Title: Ccndbp1 Cyclin-D1-binding protein 1 in Mus musculus

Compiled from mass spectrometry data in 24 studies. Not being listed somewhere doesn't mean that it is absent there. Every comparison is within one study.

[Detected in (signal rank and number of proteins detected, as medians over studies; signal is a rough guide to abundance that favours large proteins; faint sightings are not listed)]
- reticulocytes	no. 480 of 2000 (1 study)
- 1-cell embryo	no. 1000 of 2000 (2 studies, 960 to 1100)
- MII oocytes	no. 1700 of 5200 (2 studies, 1600 to 1900)
- late 1-cell embryo	no. 1900 of 5200 (2 studies, 1600 to 2100)
- metaphase II oocytes	no. 1100 of 1600 (1 study)
- pelvis	no. 2200 of 6100 (1 study)
- 2-cell embryo	no. 1200 of 1800 (2 studies, 970 to 1500)
- femur	no. 2400 of 6200 (1 study)
- forearm bone	no. 2700 of 6400 (1 study)
- oocytes and preimplantation embryos	no. 1800 of 2600 (1 study)
- late 2-cell embryo	no. 2600 of 5200 (2 studies, 2400 to 2800)
- immortalized macrophages	no. 3100 of 4900 (1 study)
- spinal cord macrophages	no. 4300 of 8400 (1 study)
- CD8+ T cells	no. 4600 of 7900 (1 study)
- MutuDC cells	no. 4200 of 6400 (1 study)
- microglia	no. 4900 of 7400 (1 study)
- Hepa 1-6 cells	no. 5400 of 7800 (1 study)

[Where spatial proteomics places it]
- cytoplasm	liver

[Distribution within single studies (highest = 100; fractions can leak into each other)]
- MII oocytes 100, late 1-cell embryo 41, late 2-cell embryo 40, blastocyst 10, down to morula 3

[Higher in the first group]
- activated vs naive — primary B cells from mouse lymph nodes — quantified only in Activated control (n=3)
- LPS and IL-4 (24 h) vs naive — CD19+ B cells sorted from lymph nodes of adult C57BL/6 mice — 1.7x (n=3)
- TLR9 ligand added vs none, in wild-type B cells stimulated with anti-IgM and anti-CD40 — splenic CD23+ B cells from mice, purified and stimulated in vitro — 1.5x (n=4)
- TLR9 ligand added vs none, in Rock1 knockout B cells stimulated with anti-IgM and anti-CD40 — splenic CD23+ B cells from mice, purified and stimulated in vitro — 1.5x (n=4)
- anti-CD40 (40 h) vs naive — B cells purified from lymph nodes of adult C57BL/6 mice — 2.6x (n=3)
- anti-IgM + anti-CD40 (40 h) vs naive — B cells purified from lymph nodes of adult C57BL/6 mice — 2.4x (n=3)
- anti-IgM + anti-CD40 + IL-4 (40 h) vs naive — B cells purified from lymph nodes of adult C57BL/6 mice — 2.6x (n=3)
- CD3/CD28 activation for 24 h vs non-stimulated, empty vector — primary CD4+ T cells from mice transduced with an empty vector — 2.2x (n=4)
- CD3/CD28 activation for 48 h vs non-stimulated, empty vector — primary CD4+ T cells from mice transduced with an empty vector — 2.5x (n=4)
- CD3/CD28 stimulation for 48 h vs not stimulated, Foxk1 knockout — CD8+ T cells from wild-type mice — 2.3x (n=4)
- Beng50 vs untreated, wild-type cells — cultured mouse cells with wild-type ZNG1 — 2.1x (n=4)
- Usp30 knockout vs wild type, both restimulated with anti-CD3 for 4.5 h plus cycloheximide — in vitro activated cytotoxic T lymphocytes from mouse, maintained in IL-2 — 3.5x (n=4)
- Elp3 knockout vs control, both DMSO — mouse EPP2 pancreatic cancer cells with doxycycline-induced Cas9 — 1.8x (n=5)
- Elp3 knockout vs control, both with 50 nM rapamycin — mouse EPP2 pancreatic cancer cells with doxycycline-induced Cas9 — 1.6x (n=5)
- 6-AN/Cys@ZIF-8 (24 h) vs untreated — mouse Hepa1-6 hepatoma cells — 1.8x (n=4)

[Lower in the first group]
- methyl beta-cyclodextrin (24 h) vs vehicle — membrane fraction of bone marrow cells from INR leukemic mice cultured ex vivo — 1.5x (n=3)
- wild-type C. rodentium-attached cells (6 dpi) vs uninfected — EpCAM+ colonic epithelial cells sorted from distal colon of C57BL/6 mice — 2.1x (n=3)
- CRM12 C. rodentium-attached cells (6 dpi) vs uninfected — EpCAM+ colonic epithelial cells sorted from distal colon of C57BL/6 mice — 1.8x (n=3)
- cycloheximide vs none, during 4.5 h anti-CD3 restimulation, wild type — in vitro activated cytotoxic T lymphocytes from mouse, maintained in IL-2 — 7x (n=4)
- cycloheximide (9 h) vs untreated (9 h) — cultured early preimplantation embryos of mice — 2.8x (n=2)
- cycloheximide (12 h) vs untreated (12 h) — cultured early preimplantation embryos of mice — 3.4x (n=2)
- 200 nM halofuginone (5 h) vs untreated, in eIF2α S/S cells — mouse embryonic fibroblasts with wild-type eIF2α (S/S) — 2x (n=2)
- 200 nM halofuginone (5 h) vs untreated, in eIF2α A/A cells — mouse embryonic fibroblasts with non-phosphorylatable eIF2α (S51A, A/A) — 1.5x (n=2)
- LPS (6 h) vs untreated — immortalized mouse macrophages (wild type) — 2.1x (n=3)
- 4 weeks vs 1 week of age — kidney of C57BL/6J mice — 2x (n=10)
- Maea conditional knockout (Vav1-Cre) vs wild type — sorted blood reticulocytes of mice — 1.4x (n=2)
- 8 weeks vs 4 weeks of age — spleen of C57BL/6J mice — 1.7x (n=10)